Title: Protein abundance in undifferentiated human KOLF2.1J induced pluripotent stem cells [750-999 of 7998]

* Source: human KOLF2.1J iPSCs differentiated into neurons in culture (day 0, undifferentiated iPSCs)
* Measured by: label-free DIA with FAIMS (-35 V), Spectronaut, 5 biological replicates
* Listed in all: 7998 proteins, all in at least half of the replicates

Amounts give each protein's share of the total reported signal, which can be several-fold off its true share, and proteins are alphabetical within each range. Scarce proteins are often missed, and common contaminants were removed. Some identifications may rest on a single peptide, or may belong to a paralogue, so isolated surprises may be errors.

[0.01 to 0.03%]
* ACADM
* ACP1
* ACSL4
* ACTC1/ACTA1
* ACTL6A
* ADD1
* ADISSP
* AGRN
* AHCYL2
* AIFM1
* ALDH9A1
* ANP32E
* AP1G1
* APEH
* ARHGEF2
* ARPC4
* ATXN10
* BCAT1
* BLVRA
* BYSL
* CALD1
* CALM1/CALM2/CALM3
* CBS
* CDC123
* CDK1
* CEBPZ
* CHLSN
* CLASP1
* CLPTM1
* CMBL
* CNN3
* COL18A1
* COMT
* COPA
* COPB1
* COTL1
* CPNE3
* CPSF1
* CPSF6
* CTNNB1
* CUL1
* CXADR
* CYP39A1
* DARS1
* DDB1
* DDX19A
* DDX21
* DDX47
* DDX6
* DKC1
* DNAJA4
* DNAJB1
* DNAJC9
* DPF2
* DPM1
* DSG2
* EDC4
* EEF1B2
* EHD1
* EIF2B1
* EIF2S2
* EIF3I
* EIF3M
* EIF5
* ENO2
* ENO3
* EPB41L2
* ETFA
* EXOSC8
* FADS2
* FAM98B
* FIGNL1
* FKBP10
* FLOT2
* GEMIN5
* GPX8
* GSPT1
* GTF2F2
* GTPBP1
* H1-3
* HACD3
* HADHA
* HELLS
* HK2
* HKDC1
* HSPB1
* HSPE1
* IGF2R
* KDM3B
* KIF11
* KRT19
* LAP3
* LARP1
* LAS1L
* LSM12
* LUC7L
* LUZP1
* MAD2L1
* MAGED1
* MANF
* MAPRE1
* MDC1
* MFGE8
* MICU2
* MRPL11
* MRPL22
* MRPL39
* MSMO1
* MSN
* MTA2
* MTDH
* NACC1
* NAE1
* NANS
* NCAPG
* NCLN
* NDUFA9
* NDUFAF2
* NDUFS1
* NDUFS2
* NLGN4X
* NOP2
* NPM1
* NSF
* NSFL1C
* NTPCR
* NUP107
* NUP133
* NUP155
* NUP205
* NUP98
* OGDH
* OXSR1
* PAF1
* PAK1
* PCCB
* PDCD6IP
* PDHA1
* PDS5A
* PDXDC1
* PELP1
* PGAM5
* PLAA
* PLEC
* PLK1
* PMPCB
* POLD1
* POLR1G
* POLR2B
* POU5F1
* PPA1
* PPAT
* PPIB
* PPM1B
* PPP2R5E
* PPP5C
* PPP6R3
* PRMT5
* PRPF3
* PRPF4
* PRPF6
* PRPSAP1
* PSMA2
* PSMB4
* PSMB5
* PSMC5
* PSMD13
* PTPA
* PTPN11
* PTPRO
* QPRT
* RAB18
* RAB2A
* RAB3GAP1
* RANBP3
* RBM25
* RDH11
* RFC3
* RNF114
* RNF40
* RNH1
* RNPS1
* RPAP3
* RPL35
* RPL7L1
* RPS12
* RPS15A
* RRP12
* RRP9
* SALL2
* SALL4
* SCAF4
* SH3GL1
* SKP1
* SLC16A1
* SMAD4
* SMARCA5
* SNRNP40
* SNRPA
* SNRPB2
* SNRPF
* SNRPGP15/SNRPG
* SNW1
* SON
* SRPRB
* SRSF5
* SRSF9
* ST13
* STAT1
* STAU1
* SUGT1
* SUMO1
* SURF4
* SYNE1
* TAF15
* TBC1D15
* TBCD
* TCERG1
* TFRC
* TIMM44
* TJP1
* TLN1
* TMEM205
* TNPO3
* TOMM70
* TRHDE
* TUBB
* TUBB8
* TXNDC5
* TXNIP
* TXNRD1
* UBA2
* UBE2L3
* UBE2O
* UBE2S
* UBR4
* UBXN4
* UCHL1
* UPF1
* USP39
* UTRN
* VDAC3
* VPS29
* VRTN
* XPO7
* YIPF5
* ZC3H14
* ZC3H15
* ZFR
* ZNF706